# Daphnia magna APZ42_027116 Putative Heterogeneous nuclear ribonucleoprotein U protein 1 [A0A162D8T3]

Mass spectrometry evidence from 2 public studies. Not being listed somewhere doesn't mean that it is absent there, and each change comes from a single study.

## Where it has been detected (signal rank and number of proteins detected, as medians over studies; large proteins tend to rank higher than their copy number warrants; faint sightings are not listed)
  whole organism  no. 460 of 2300 (1 study)
  gut  no. 1400 of 5000 (1 study)
  whole body  no. 1600 of 4400 (1 study)